== Bordetella pertussis Exported protein (BP0735) ==

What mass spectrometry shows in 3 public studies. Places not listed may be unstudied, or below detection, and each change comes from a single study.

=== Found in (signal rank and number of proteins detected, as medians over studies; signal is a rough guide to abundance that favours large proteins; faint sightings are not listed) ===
- cultured cells  rank 890 of 1900 (2 studies, 650 to 1100)

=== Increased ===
- Bordetella pertussis Tohama I cultured in Steiner-Scholte medium | hfq deletion vs wild type, both in iron-replete medium | quantified only in hfq mutant iron-replete (n=4)
- Bordetella pertussis Tohama I cultured in Steiner-Scholte medium | hfq deletion vs wild type, both in iron-depleted medium | quantified only in hfq mutant iron-depleted (n=4)
- Bordetella pertussis Tohama I cultured in Steiner-Scholte medium | iron-depleted vs iron-replete medium, hfq mutant | 2.8x (n=4)